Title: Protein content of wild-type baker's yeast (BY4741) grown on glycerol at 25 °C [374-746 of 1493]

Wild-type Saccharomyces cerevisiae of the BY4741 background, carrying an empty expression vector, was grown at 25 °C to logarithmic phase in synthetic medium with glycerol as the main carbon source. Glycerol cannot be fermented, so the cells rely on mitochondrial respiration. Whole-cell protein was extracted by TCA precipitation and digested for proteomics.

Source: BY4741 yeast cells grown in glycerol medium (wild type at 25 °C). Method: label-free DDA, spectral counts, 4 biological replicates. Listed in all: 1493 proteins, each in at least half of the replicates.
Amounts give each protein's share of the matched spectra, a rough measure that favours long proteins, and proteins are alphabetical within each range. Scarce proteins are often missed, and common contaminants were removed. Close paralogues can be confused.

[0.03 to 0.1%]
{"Gene": "ACO2", "Description": "Homocitrate dehydratase, mitochondrial"}
{"Gene": "ACS1", "Description": "Acetyl-coenzyme A synthetase 1"}
{"Gene": "ADE1", "Description": "Phosphoribosylaminoimidazole-succinocarboxamide synthase"}
{"Gene": "ADE12", "Description": "Adenylosuccinate synthetase"}
{"Gene": "ADE16", "Description": "Bifunctional purine biosynthesis protein ADE16"}
{"Gene": "ADE3", "Description": "C-1-tetrahydrofolate synthase, cytoplasmic"}
{"Gene": "ADE57", "Description": "Bifunctional purine biosynthetic protein ADE5,7"}
{"Gene": "ADE6", "Description": "Phosphoribosylformylglycinamidine synthase"}
{"Gene": "AGX1", "Description": "Alanine--glyoxylate aminotransferase 1"}
{"Gene": "AIM17", "Description": "Probable oxidoreductase AIM17"}
{"Gene": "AIM2", "Description": "Protein AIM2"}
{"Gene": "AIM21", "Description": "Altered inheritance of mitochondria protein 21"}
{"Gene": "AIM29", "Description": "Altered inheritance rate of mitochondria protein 29"}
{"Gene": "AIM45", "Description": "Probable electron transfer flavoprotein subunit alpha, mitochondrial"}
{"Gene": "ALT1", "Description": "Alanine aminotransferase, mitochondrial"}
{"Gene": "APD1", "Description": "Actin patches distal protein 1"}
{"Gene": "ARC18", "Description": "Actin-related protein 2/3 complex subunit 3"}
{"Gene": "ARO3", "Description": "Phospho-2-dehydro-3-deoxyheptonate aldolase, phenylalanine-inhibited"}
{"Gene": "ARO7", "Description": "Chorismate mutase"}
{"Gene": "ARP2", "Description": "Actin-related protein 2"}
{"Gene": "ARP3", "Description": "Actin-related protein 3"}
{"Gene": "ASN1", "Description": "Asparagine synthetase [glutamine-hydrolyzing] 1"}
{"Gene": "ATP11", "Description": "Protein ATP11, mitochondrial"}
{"Gene": "ATP14", "Description": "ATP synthase subunit H, mitochondrial"}
{"Gene": "ATP15", "Description": "ATP synthase subunit epsilon, mitochondrial"}
{"Gene": "ATP17", "Description": "ATP synthase subunit f, mitochondrial"}
{"Gene": "ATP19", "Description": "ATP synthase subunit K, mitochondrial"}
{"Gene": "ATP20", "Description": "ATP synthase subunit g, mitochondrial"}
{"Gene": "BAT2", "Description": "Branched-chain-amino-acid aminotransferase, cytosolic"}
{"Gene": "BNA1", "Description": "3-hydroxyanthranilate 3,4-dioxygenase"}
{"Gene": "BOL1", "Description": "BolA-like protein 1"}
{"Gene": "CAM1", "Description": "Elongation factor 1-gamma 1"}
{"Gene": "CAP1", "Description": "F-actin-capping protein subunit alpha"}
{"Gene": "CAP2", "Description": "F-actin-capping protein subunit beta"}
{"Gene": "CAR1", "Description": "Arginase"}
{"Gene": "CAR2", "Description": "Ornithine aminotransferase"}
{"Gene": "CBF1", "Description": "Centromere-binding protein 1"}
{"Gene": "CBP6", "Description": "Cytochrome B pre-mRNA-processing protein 6"}
{"Gene": "CBR1", "Description": "NADH-cytochrome b5 reductase 1"}
{"Gene": "CCS1", "Description": "Superoxide dismutase 1 copper chaperone"}
{"Gene": "CCT2", "Description": "T-complex protein 1 subunit beta"}
{"Gene": "CDC10", "Description": "Cell division control protein 10"}
{"Gene": "CDC12", "Description": "Cell division control protein 12"}
{"Gene": "CDC37", "Description": "Hsp90 co-chaperone Cdc37"}
{"Gene": "CDC60", "Description": "Leucine--tRNA ligase, cytoplasmic"}
{"Gene": "CKS1", "Description": "Cyclin-dependent kinases regulatory subunit"}
{"Gene": "CMD1", "Description": "Calmodulin"}
{"Gene": "COQ5", "Description": "2-methoxy-6-polyprenyl-1,4-benzoquinol methylase, mitochondrial"}
{"Gene": "CRP1", "Description": "Cruciform DNA-recognizing protein 1"}
{"Gene": "CTA1", "Description": "Peroxisomal catalase A"}
{"Gene": "CUE5", "Description": "Ubiquitin-binding protein CUE5"}
{"Gene": "CYT1", "Description": "Cytochrome c1, heme protein, mitochondrial"}
{"Gene": "DBP5", "Description": "ATP-dependent RNA helicase DBP5"}
{"Gene": "DCS1", "Description": "m7GpppX diphosphatase"}
{"Gene": "DHH1", "Description": "ATP-dependent RNA helicase DHH1"}
{"Gene": "DID2", "Description": "Vacuolar protein-sorting-associated protein 46"}
{"Gene": "DLD2", "Description": "D-2-hydroxyglutarate--pyruvate transhydrogenase DLD2"}
{"Gene": "DOT5", "Description": "Peroxiredoxin DOT5"}
{"Gene": "DPB4", "Description": "DNA polymerase epsilon subunit D"}
{"Gene": "DPM1", "Description": "Dolichol-phosphate mannosyltransferase"}
{"Gene": "DPS1", "Description": "Aspartate--tRNA ligase, cytoplasmic"}
{"Gene": "DST1", "Description": "Transcription elongation factor S-II"}
{"Gene": "DYN2", "Description": "Dynein light chain 1, cytoplasmic"}
{"Gene": "DYS1", "Description": "Deoxyhypusine synthase"}
{"Gene": "EAP1", "Description": "Protein EAP1"}
{"Gene": "ECM1", "Description": "Shuttling pre-60S factor ECM1"}
{"Gene": "ECM15", "Description": "UPF0045 protein ECM15"}
{"Gene": "ECM33", "Description": "Cell wall protein ECM33"}
{"Gene": "EHT1", "Description": "Medium-chain fatty acid ethyl ester synthase/esterase 2"}
{"Gene": "ERG13", "Description": "Hydroxymethylglutaryl-CoA synthase"}
{"Gene": "ERG20", "Description": "Farnesyl pyrophosphate synthase"}
{"Gene": "ERG26", "Description": "Sterol-4-alpha-carboxylate 3-dehydrogenase ERG26, decarboxylating"}
{"Gene": "ERV1", "Description": "Mitochondrial FAD-linked sulfhydryl oxidase ERV1"}
{"Gene": "ESS1", "Description": "Peptidyl-prolyl cis-trans isomerase ESS1"}
{"Gene": "EXG1", "Description": "Glucan 1,3-beta-glucosidase I/II"}
{"Gene": "FCY1", "Description": "Cytosine deaminase"}
{"Gene": "FMC1", "Description": "ATP synthase assembly factor FMC1, mitochondrial"}
{"Gene": "FMP16", "Description": "Protein FMP16, mitochondrial"}
{"Gene": "FMP41", "Description": "Oxaloacetate tautomerase FMP41, mitochondrial"}
{"Gene": "FMP46", "Description": "Putative redox protein FMP46, mitochondrial"}
{"Gene": "FMP52", "Description": "Protein FMP52, mitochondrial"}
{"Gene": "FPR2", "Description": "Peptidyl-prolyl cis-trans isomerase FPR2"}
{"Gene": "FPR3", "Description": "Peptidyl-prolyl cis-trans isomerase"}
{"Gene": "FUR1", "Description": "Uracil phosphoribosyltransferase"}
{"Gene": "GAR1", "Description": "H/ACA ribonucleoprotein complex subunit GAR1"}
{"Gene": "GAS5", "Description": "1,3-beta-glucanosyltransferase GAS5"}
{"Gene": "GCD11", "Description": "Eukaryotic translation initiation factor 2 subunit gamma"}
{"Gene": "GCV1", "Description": "Aminomethyltransferase, mitochondrial"}
{"Gene": "GCV3", "Description": "Glycine cleavage system H protein, mitochondrial"}
{"Gene": "GDI1", "Description": "Rab GDP-dissociation inhibitor"}
{"Gene": "GET3", "Description": "ATPase GET3"}
{"Gene": "GGC1", "Description": "Mitochondrial GTP/GDP carrier protein 1"}
{"Gene": "GIM3", "Description": "Prefoldin subunit 4"}
{"Gene": "GIM4", "Description": "Prefoldin subunit 2"}
{"Gene": "GIM5", "Description": "Prefoldin subunit 5"}
{"Gene": "GLC8", "Description": "Protein GLC8"}
{"Gene": "GLN1", "Description": "Glutamine synthetase"}
{"Gene": "GLO1", "Description": "Glyoxalase I"}
{"Gene": "GLO3", "Description": "ADP-ribosylation factor GTPase-activating protein GLO3"}
{"Gene": "GLY1", "Description": "Low specificity L-threonine aldolase"}
{"Gene": "GON7", "Description": "EKC/KEOPS complex subunit GON7"}
{"Gene": "GPD1", "Description": "Glycerol-3-phosphate dehydrogenase [NAD(+)] 1"}
{"Gene": "GPP2", "Description": "Glycerol-1-phosphate phosphohydrolase 2"}
{"Gene": "GRE2", "Description": "NADPH-dependent methylglyoxal reductase GRE2"}
{"Gene": "GRE3", "Description": "NADPH-dependent aldose reductase GRE3"}
{"Gene": "GRX5", "Description": "Monothiol glutaredoxin-5, mitochondrial"}
{"Gene": "GSP1", "Description": "GTP-binding nuclear protein GSP1/CNR1"}
{"Gene": "GUA1", "Description": "GMP synthase [glutamine-hydrolyzing]"}
{"Gene": "HAM1", "Description": "Inosine triphosphate pyrophosphatase"}
{"Gene": "HBN1", "Description": "Putative nitroreductase HBN1"}
{"Gene": "HCH1", "Description": "Hsp90 co-chaperone HCH1"}
{"Gene": "HEK2", "Description": "Heterogeneous nuclear rnp K-like protein 2"}
{"Gene": "HEM13", "Description": "Oxygen-dependent coproporphyrinogen-III oxidase"}
{"Gene": "HHF1", "Description": "Histone H4"}
{"Gene": "HIS7", "Description": "Imidazole glycerol phosphate synthase hisHF"}
{"Gene": "HNT1", "Description": "Adenosine 5'-monophosphoramidase HNT1"}
{"Gene": "HPT1", "Description": "Hypoxanthine-guanine phosphoribosyltransferase"}
{"Gene": "HRI1", "Description": "Protein HRI1"}
{"Gene": "HRP1", "Description": "Nuclear polyadenylated RNA-binding protein 4"}
{"Gene": "IGD1", "Description": "Inhibitor of glycogen debranching 1"}
{"Gene": "IGO1", "Description": "mRNA stability protein IGO1"}
{"Gene": "IGO2", "Description": "mRNA stability protein IGO2"}
{"Gene": "INH1", "Description": "F(1)-ATPase inhibitor IF(1), mitochondrial"}
{"Gene": "ISD11", "Description": "Protein ISD11"}
{"Gene": "KAR2", "Description": "Endoplasmic reticulum chaperone BiP"}
{"Gene": "KES1", "Description": "Oxysterol-binding protein homolog 4"}
{"Gene": "KRS1", "Description": "Lysine--tRNA ligase, cytoplasmic"}
{"Gene": "LEU1", "Description": "3-isopropylmalate dehydratase"}
{"Gene": "LHP1", "Description": "La protein homolog"}
{"Gene": "LSB1", "Description": "LAS seventeen-binding protein 1"}
{"Gene": "LSB3", "Description": "LAS seventeen-binding protein 3"}
{"Gene": "LSM4", "Description": "LSM complex subunit LSM4"}
{"Gene": "LYS21", "Description": "Homocitrate synthase, mitochondrial"}
{"Gene": "LYS4", "Description": "Homoaconitase, mitochondrial"}
{"Gene": "MAS2", "Description": "Mitochondrial-processing peptidase subunit alpha"}
{"Gene": "MBR1", "Description": "Mitochondrial biogenesis regulation protein 1"}
{"Gene": "MCK1", "Description": "Protein kinase MCK1"}
{"Gene": "MDH2", "Description": "Malate dehydrogenase, cytoplasmic"}
{"Gene": "MDJ1", "Description": "DnaJ homolog 1, mitochondrial"}
{"Gene": "MEF1", "Description": "Elongation factor G, mitochondrial"}
{"Gene": "MEU1", "Description": "S-methyl-5'-thioadenosine phosphorylase"}
{"Gene": "MGE1", "Description": "GrpE protein homolog, mitochondrial"}
{"Gene": "MIA40", "Description": "Mitochondrial intermembrane space import and assembly protein 40"}
{"Gene": "MIC10", "Description": "MICOS complex subunit MIC10"}
{"Gene": "MIC60", "Description": "MICOS complex subunit MIC60"}
{"Gene": "MIS1", "Description": "C-1-tetrahydrofolate synthase, mitochondrial"}
{"Gene": "MIX14", "Description": "Mitochondrial intermembrane space cysteine motif-containing protein MIX14"}
{"Gene": "MIX17", "Description": "Mitochondrial intermembrane space cysteine motif-containing protein MIX17"}
{"Gene": "MMS2", "Description": "Ubiquitin-conjugating enzyme variant MMS2"}
{"Gene": "MNP1", "Description": "Large ribosomal subunit protein bL12m"}
{"Gene": "MPM1", "Description": "Mitochondrial peculiar membrane protein 1"}
{"Gene": "MRP13", "Description": "Small ribosomal subunit protein mS27"}
{"Gene": "MRP20", "Description": "Large ribosomal subunit protein uL23m"}
{"Gene": "MRP4", "Description": "Small ribosomal subunit protein uS2m"}
{"Gene": "MRP49", "Description": "Large ribosomal subunit protein mL61"}
{"Gene": "MRPL11", "Description": "Large ribosomal subunit protein uL10m"}
{"Gene": "MRPL13", "Description": "Large ribosomal subunit protein mL50"}
{"Gene": "MRPL20", "Description": "Large ribosomal subunit protein mL58"}
{"Gene": "MRPL33", "Description": "Large ribosomal subunit protein uL30m"}
{"Gene": "MRPL36", "Description": "Large ribosomal subunit protein bL31m"}
{"Gene": "MRPL40", "Description": "Large ribosomal subunit protein uL24m"}
{"Gene": "MRPL6", "Description": "Large ribosomal subunit protein uL6m"}
{"Gene": "MRPL8", "Description": "Large ribosomal subunit protein bL17m"}
{"Gene": "MRPS12", "Description": "Small ribosomal subunit protein uS12m"}
{"Gene": "MRPS16", "Description": "Small ribosomal subunit protein bS16m"}
{"Gene": "MRPS17", "Description": "Small ribosomal subunit protein uS17m"}
{"Gene": "MRPS18", "Description": "Small ribosomal subunit protein uS11m"}
{"Gene": "MRPS35", "Description": "Small ribosomal subunit protein mS45"}
{"Gene": "MRPS5", "Description": "Small ribosomal subunit protein uS5m"}
{"Gene": "MSC3", "Description": "Meiotic sister-chromatid recombination protein 3"}
{"Gene": "MSO1", "Description": "Protein MSO1"}
{"Gene": "MSR1/YDR341C", "Description": "Arginine--tRNA ligase, mitochondrial"}
{"Gene": "MTC1", "Description": "Maintenance of telomere capping protein 1"}
{"Gene": "MVD1", "Description": "Diphosphomevalonate decarboxylase"}
{"Gene": "MXR1", "Description": "Peptide methionine sulfoxide reductase"}
{"Gene": "MXR2", "Description": "Peptide methionine sulfoxide reductase 2"}
{"Gene": "NAT5", "Description": "N-alpha-acetyltransferase NAT5"}
{"Gene": "NDE1/NDE2", "Description": "External NADH-ubiquinone oxidoreductase 1, mitochondrial"}
{"Gene": "NFU1", "Description": "NifU-like protein, mitochondrial"}
{"Gene": "NHP2", "Description": "H/ACA ribonucleoprotein complex subunit NHP2"}
{"Gene": "NHP6B", "Description": "Non-histone chromosomal protein 6B"}
{"Gene": "NIF3", "Description": "NGG1-interacting factor 3"}
{"Gene": "NIT3", "Description": "Omega-amidase NIT3"}
{"Gene": "NOP10", "Description": "H/ACA ribonucleoprotein complex subunit NOP10"}
{"Gene": "NOP16", "Description": "Nucleolar protein 16"}
{"Gene": "NOP6", "Description": "Nucleolar protein 6"}
{"Gene": "NPC2", "Description": "Phosphatidylglycerol/phosphatidylinositol transfer protein"}
{"Gene": "NTF2", "Description": "Nuclear transport factor 2"}
{"Gene": "NUC1", "Description": "Mitochondrial nuclease"}
{"Gene": "NUP60", "Description": "Nucleoporin NUP60"}
{"Gene": "PAC10", "Description": "Prefoldin subunit 3"}
{"Gene": "PAF1", "Description": "RNA polymerase II-associated protein 1"}
{"Gene": "PAL1", "Description": "Protein PAL1"}
{"Gene": "PAM16", "Description": "Mitochondrial import inner membrane translocase subunit TIM16"}
{"Gene": "PAM18", "Description": "Mitochondrial import inner membrane translocase subunit TIM14"}
{"Gene": "PAR32", "Description": "Protein PAR32"}
{"Gene": "PBP1", "Description": "PAB1-binding protein 1"}
{"Gene": "PBP4", "Description": "Protein PBP4"}
{"Gene": "PET10", "Description": "Protein PET10"}
{"Gene": "PET191", "Description": "Mitochondrial protein PET191"}
{"Gene": "PEX19", "Description": "Peroxisomal membrane protein import receptor PEX19"}
{"Gene": "PFD1", "Description": "Prefoldin subunit 1"}
{"Gene": "PFK1", "Description": "ATP-dependent 6-phosphofructokinase subunit alpha"}
{"Gene": "PFK2", "Description": "ATP-dependent 6-phosphofructokinase subunit beta"}
{"Gene": "PHB2", "Description": "Prohibitin-2"}
{"Gene": "PHO88", "Description": "SRP-independent targeting protein 3"}
{"Gene": "PIN3", "Description": "[PSI+] inducibility protein 3"}
{"Gene": "PPN1", "Description": "Endopolyphosphatase"}
{"Gene": "PRC1", "Description": "Carboxypeptidase Y"}
{"Gene": "PRE10", "Description": "Probable proteasome subunit alpha type-7"}
{"Gene": "PRE4", "Description": "Proteasome subunit beta type-7"}
{"Gene": "PRE5", "Description": "Proteasome subunit alpha type-6"}
{"Gene": "PRE6", "Description": "Proteasome subunit alpha type-4"}
{"Gene": "PRE7", "Description": "Proteasome subunit beta type-6"}
{"Gene": "PRE8", "Description": "Proteasome subunit alpha type-2"}
{"Gene": "PRE9", "Description": "Proteasome subunit alpha type-3"}
{"Gene": "PRO3", "Description": "Pyrroline-5-carboxylate reductase"}
{"Gene": "PSP2", "Description": "Protein PSP2"}
{"Gene": "PTC2", "Description": "Protein phosphatase 2C homolog 2"}
{"Gene": "PTC7", "Description": "Protein phosphatase 2C homolog 7, mitochondrial"}
{"Gene": "PUB1", "Description": "Nuclear and cytoplasmic polyadenylated RNA-binding protein PUB1"}
{"Gene": "PUP2", "Description": "Proteasome subunit alpha type-5"}
{"Gene": "PYP1", "Description": "Polyol phosphate phosphatase PYP1"}
{"Gene": "QCR10", "Description": "Cytochrome b-c1 complex subunit 10, mitochondrial"}
{"Gene": "QCR6", "Description": "Cytochrome b-c1 complex subunit 6, mitochondrial"}
{"Gene": "QCR8", "Description": "Cytochrome b-c1 complex subunit 8, mitochondrial"}
{"Gene": "QRI1", "Description": "UDP-N-acetylglucosamine pyrophosphorylase"}
{"Gene": "RAD23", "Description": "UV excision repair protein RAD23"}
{"Gene": "RAP1", "Description": "DNA-binding protein RAP1"}
{"Gene": "RAS2", "Description": "Ras-like protein 2"}
{"Gene": "RDI1", "Description": "Rho GDP-dissociation inhibitor"}
{"Gene": "RDL2", "Description": "Thiosulfate sulfurtransferase RDL2, mitochondrial"}
{"Gene": "RFA2", "Description": "Replication factor A protein 2"}
{"Gene": "RIB1", "Description": "GTP cyclohydrolase-2"}
{"Gene": "RKI1", "Description": "Ribose-5-phosphate isomerase"}
{"Gene": "RNQ1", "Description": "[PIN+] prion protein RNQ1"}
{"Gene": "RNR4", "Description": "Ribonucleoside-diphosphate reductase small chain 2"}
{"Gene": "RPB11", "Description": "DNA-directed RNA polymerase II subunit RPB11"}
{"Gene": "RPC19", "Description": "DNA-directed RNA polymerases I and III subunit RPAC2"}
{"Gene": "RPL16A", "Description": "Large ribosomal subunit protein uL13A"}
{"Gene": "RPL16B", "Description": "Large ribosomal subunit protein uL13B"}
{"Gene": "RPL18A/RPL18B", "Description": "Large ribosomal subunit protein eL18A"}
{"Gene": "RPL22A", "Description": "Large ribosomal subunit protein eL22A"}
{"Gene": "RPL24B", "Description": "Large ribosomal subunit protein eL24B"}
{"Gene": "RPL30", "Description": "Large ribosomal subunit protein eL30"}
{"Gene": "RPL39", "Description": "Large ribosomal subunit protein eL39"}
{"Gene": "RPL6A", "Description": "Large ribosomal subunit protein eL6A"}
{"Gene": "RPL8A", "Description": "Large ribosomal subunit protein eL8A"}
{"Gene": "RPN10", "Description": "26S proteasome regulatory subunit RPN10"}
{"Gene": "RPN11", "Description": "Ubiquitin carboxyl-terminal hydrolase RPN11"}
{"Gene": "RPN12", "Description": "26S proteasome regulatory subunit RPN12"}
{"Gene": "RPN8", "Description": "26S proteasome regulatory subunit RPN8"}
{"Gene": "RPP0", "Description": "Large ribosomal subunit protein uL10"}
{"Gene": "RPS10B/RPS10A", "Description": "Small ribosomal subunit protein eS10B"}
{"Gene": "RPS12", "Description": "Small ribosomal subunit protein eS12"}
{"Gene": "RPS23A/RPS23B", "Description": "Small ribosomal subunit protein uS12A"}
{"Gene": "RPS25B/RPS25A", "Description": "Small ribosomal subunit protein eS25B"}
{"Gene": "RPS26A", "Description": "Small ribosomal subunit protein eS26A"}
{"Gene": "RPT1", "Description": "26S proteasome regulatory subunit 7 homolog"}
{"Gene": "RPT2", "Description": "26S proteasome regulatory subunit 4 homolog"}
{"Gene": "RPT3", "Description": "26S proteasome regulatory subunit 6B homolog"}
{"Gene": "RRS1", "Description": "Regulator of ribosome biosynthesis"}
{"Gene": "RSM23", "Description": "Small ribosomal subunit protein mS29"}
{"Gene": "RSM24", "Description": "Small ribosomal subunit protein mS35"}
{"Gene": "RSM25", "Description": "Small ribosomal subunit protein mS23"}
{"Gene": "RSM28", "Description": "Small ribosomal subunit protein mS46"}
{"Gene": "RSM7", "Description": "Small ribosomal subunit protein uS7m"}
{"Gene": "RTN1", "Description": "Reticulon-like protein 1"}
{"Gene": "RTT102", "Description": "Regulator of Ty1 transposition protein 102"}
{"Gene": "SCD6", "Description": "Protein SCD6"}
{"Gene": "SCL1", "Description": "Proteasome subunit alpha type-1"}
{"Gene": "SCP160", "Description": "Protein SCP160"}
{"Gene": "SCW4", "Description": "Probable family 17 glucosidase SCW4"}
{"Gene": "SDH7", "Description": "Succinate dehydrogenase assembly factor 3, mitochondrial"}
{"Gene": "SDH8", "Description": "Succinate dehydrogenase assembly factor 4, mitochondrial"}
{"Gene": "SDS22", "Description": "Protein phosphatase 1 regulatory subunit SDS22"}
{"Gene": "SEC13", "Description": "Protein transport protein SEC13"}
{"Gene": "SEC17", "Description": "Alpha-soluble NSF attachment protein"}
{"Gene": "SEC31", "Description": "Protein transport protein SEC31"}
{"Gene": "SEC65", "Description": "Signal recognition particle subunit SEC65"}
{"Gene": "SEC9", "Description": "Protein transport protein SEC9"}
{"Gene": "SEM1", "Description": "26S proteasome complex subunit SEM1"}
{"Gene": "SER3", "Description": "D-3-phosphoglycerate dehydrogenase 1"}
{"Gene": "SFM1", "Description": "Protein arginine N-methyltransferase SFM1"}
{"Gene": "SGN1", "Description": "RNA-binding protein SGN1"}
{"Gene": "SHS1", "Description": "Seventh homolog of septin 1"}
{"Gene": "SKP1", "Description": "Suppressor of kinetochore protein 1"}
{"Gene": "SMT3", "Description": "Ubiquitin-like protein SMT3"}
{"Gene": "SNF7", "Description": "Vacuolar-sorting protein SNF7"}
{"Gene": "SNU13", "Description": "13 kDa ribonucleoprotein-associated protein"}
{"Gene": "SOL2", "Description": "6-phosphogluconolactonase-like protein 2"}
{"Gene": "SOL3", "Description": "6-phosphogluconolactonase 3"}
{"Gene": "SPN1", "Description": "Transcription factor SPN1"}
{"Gene": "SPT4", "Description": "Transcription elongation factor SPT4"}
{"Gene": "SRO9", "Description": "RNA-binding protein SRO9"}
{"Gene": "SRP14", "Description": "Signal recognition particle subunit SRP14"}
{"Gene": "SRV2", "Description": "Adenylyl cyclase-associated protein"}
{"Gene": "SSP120", "Description": "Protein SSP120"}
{"Gene": "STB3", "Description": "Protein STB3"}
{"Gene": "STF2", "Description": "ATPase-stabilizing factor 15 kDa protein"}
{"Gene": "SUC2", "Description": "Invertase 2"}
{"Gene": "SUI1", "Description": "Eukaryotic translation initiation factor eIF-1"}
{"Gene": "SUI2", "Description": "Eukaryotic translation initiation factor 2 subunit alpha"}
{"Gene": "SUI3", "Description": "Eukaryotic translation initiation factor 2 subunit beta"}
{"Gene": "SYP1", "Description": "Suppressor of yeast profilin deletion"}
{"Gene": "TAF14", "Description": "Transcription initiation factor TFIID subunit 14"}
{"Gene": "TAF9", "Description": "SAGA complex/transcription factor TFIID complex subunit TAF9"}
{"Gene": "TEF4", "Description": "Elongation factor 1-gamma 2"}
{"Gene": "THO1", "Description": "Protein THO1"}
{"Gene": "THR1", "Description": "Homoserine kinase"}
{"Gene": "THS1", "Description": "Threonine--tRNA ligase, cytoplasmic"}
{"Gene": "TIF11", "Description": "Eukaryotic translation initiation factor 1A"}
{"Gene": "TIF34", "Description": "Eukaryotic translation initiation factor 3 subunit I"}
{"Gene": "TIF35", "Description": "Eukaryotic translation initiation factor 3 subunit G"}
{"Gene": "TIF4631", "Description": "Eukaryotic initiation factor 4F subunit p150"}
{"Gene": "TIM10", "Description": "Mitochondrial import inner membrane translocase subunit TIM10"}
{"Gene": "TIM11", "Description": "ATP synthase subunit e, mitochondrial"}
{"Gene": "TIM13", "Description": "Mitochondrial import inner membrane translocase subunit TIM13"}
{"Gene": "TIM23", "Description": "Mitochondrial import inner membrane translocase subunit TIM23"}
{"Gene": "TIM8", "Description": "Mitochondrial import inner membrane translocase subunit TIM8"}
{"Gene": "TIM9", "Description": "Mitochondrial import inner membrane translocase subunit TIM9"}
{"Gene": "TKL2", "Description": "Transketolase 2"}
{"Gene": "TMA10", "Description": "Translation machinery-associated protein 10"}
{"Gene": "TMA20", "Description": "Translation machinery-associated protein 20"}
{"Gene": "TMA7", "Description": "Translation machinery-associated protein 7"}
{"Gene": "TOM22", "Description": "Mitochondrial import receptor subunit TOM22"}
{"Gene": "TOM40", "Description": "Mitochondrial import receptor subunit TOM40"}
{"Gene": "TRP2", "Description": "Anthranilate synthase component 1"}
{"Gene": "TUB1", "Description": "Tubulin alpha-1 chain"}
{"Gene": "TWF1", "Description": "Twinfilin-1"}
{"Gene": "TYS1", "Description": "Tyrosine--tRNA ligase, cytoplasmic"}
{"Gene": "UBA1", "Description": "Ubiquitin-activating enzyme E1 1"}
{"Gene": "UBC1", "Description": "Ubiquitin-conjugating enzyme E2 1"}
{"Gene": "UBC4", "Description": "Ubiquitin-conjugating enzyme E2 4"}
{"Gene": "UBC9", "Description": "SUMO-conjugating enzyme UBC9"}
{"Gene": "UBP6", "Description": "Ubiquitin carboxyl-terminal hydrolase 6"}
{"Gene": "UGP1", "Description": "UTP--glucose-1-phosphate uridylyltransferase"}
{"Gene": "URA1", "Description": "Dihydroorotate dehydrogenase (fumarate)"}
{"Gene": "URA4", "Description": "Dihydroorotase"}
{"Gene": "URA6", "Description": "Uridylate kinase"}
{"Gene": "UTR4", "Description": "Enolase-phosphatase E1"}
{"Gene": "VAS1", "Description": "Valine--tRNA ligase, mitochondrial"}
{"Gene": "VHS2", "Description": "Protein VHS2"}
{"Gene": "VPS1", "Description": "Vacuolar protein sorting-associated protein 1"}
{"Gene": "WWM1", "Description": "WW domain-containing protein WWM1"}
{"Gene": "XPT1", "Description": "Xanthine phosphoribosyltransferase 1"}
{"Gene": "YAR1", "Description": "Ankyrin repeat-containing protein YAR1"}
{"Gene": "YBR085C-A", "Description": "Uncharacterized protein YBR085C-A"}
{"Gene": "YCH1", "Description": "CDC25-like phosphatase YCH1"}
{"Gene": "YCP4", "Description": "Flavoprotein-like protein YCP4"}
{"Gene": "YCR051W", "Description": "Ankyrin repeat-containing protein YCR051W"}
{"Gene": "YER034W", "Description": "Uncharacterized protein YER034W"}
{"Gene": "YER079W", "Description": "Uncharacterized protein YER079W"}
{"Gene": "YGL242C", "Description": "Ankyrin repeat-containing protein YGL242C"}
{"Gene": "YHM2", "Description": "Citrate/oxoglutarate carrier protein"}
{"Gene": "YHR020W", "Description": "Putative proline--tRNA ligase YHR020W"}
{"Gene": "YHR097C", "Description": "Uncharacterized protein YHR097C"}
{"Gene": "YJL055W", "Description": "LOG family protein YJL055W"}
{"Gene": "YJL133C-A", "Description": "Uncharacterized protein YJL133C-A"}
{"Gene": "YKE2", "Description": "Prefoldin subunit 6"}
{"Gene": "YKL033W-A", "Description": "Probable pseudouridine-5'-phosphatase YKL033W-A"}
{"Gene": "YLR179C", "Description": "Uncharacterized protein YLR179C"}
{"Gene": "YLR257W", "Description": "Uncharacterized protein YLR257W"}
{"Gene": "YML079W", "Description": "Uncharacterized protein YML079W"}
{"Gene": "YML6", "Description": "Large ribosomal subunit protein uL4m"}
{"Gene": "YMR090W", "Description": "UPF0659 protein YMR090W"}
{"Gene": "YMR099C", "Description": "Glucose-6-phosphate 1-epimerase"}
{"Gene": "YMR295C", "Description": "Uncharacterized protein YMR295C"}
{"Gene": "YNL108C", "Description": "Uncharacterized protein YNL108C"}
{"Gene": "YNR034W-A", "Description": "Uncharacterized protein YNR034W-A"}
{"Gene": "YPR1", "Description": "Aldehyde reductase YPR1"}
{"Gene": "YPR148C", "Description": "Uncharacterized protein YPR148C"}
{"Gene": "YSA1", "Description": "ADP-ribose pyrophosphatase"}